# Bos taurus IGF2 (Insulin-like growth factor 2)

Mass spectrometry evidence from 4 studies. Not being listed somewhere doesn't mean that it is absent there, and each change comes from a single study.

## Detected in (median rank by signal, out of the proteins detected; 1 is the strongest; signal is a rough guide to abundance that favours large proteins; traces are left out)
* vitreous humor; no. 400 of 1200 (1 study)
* blood serum; no. 270 of 400 (1 study)

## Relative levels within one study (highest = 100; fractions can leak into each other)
* ovarian medulla decellularized extracellular matrix 100, ovarian cortex decellularized extracellular matrix 66, endometrium decellularized extracellular matrix 47, oviduct decellularized extracellular matrix 26

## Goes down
* culture medium of knee articular cartilage explants from 1-2-week-old calves; TNFα/IL-6/sIL-6R cytokines vs untreated: 4.1x (n=3)
* culture medium of knee articular cartilage explants from 1-2-week-old calves; injury plus cytokines vs untreated: 4.2x (n=3)
* culture medium of knee articular cartilage explants from 1-2-week-old calves; dexamethasone vs untreated: 2.3x (n=3)
* culture medium of knee articular cartilage explants from 1-2-week-old calves; dexamethasone vs none, both with cytokines: 3.1x (n=3)